EPPK1 – Epiplakin 1, Bos taurus

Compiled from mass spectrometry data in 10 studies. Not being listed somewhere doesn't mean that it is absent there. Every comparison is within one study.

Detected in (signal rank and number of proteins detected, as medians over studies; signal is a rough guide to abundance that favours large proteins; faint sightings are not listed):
rumen epithelium: no. 20 of 3000 (1 study)
blastocyst: no. 54 of 2200 (2 studies, 16 to 93)
endometrial epithelial cells: no. 180 of 1700 (1 study)
arcuate nucleus: no. 370 of 4300 (1 study)
myoblasts: no. 1300 of 4800 (1 study)
submandibular gland: no. 1200 of 3100 (1 study)
granulosa cells: no. 2600 of 4100 (1 study)

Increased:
pools of 4 in vivo-developed embryos from Holstein donor cows; blastocyst vs 8-12 cell stage: 37-fold (n=4)

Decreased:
primary bovine myoblast lines derived from skeletal muscle and expanded in culture; conventional differentiation medium vs undifferentiated myoblasts in myoblast medium: 1.4-fold (n=2)

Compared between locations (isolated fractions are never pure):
Bos taurus decellularized extracellular matrix; endometrium vs oviduct: 2-fold lower (n=10)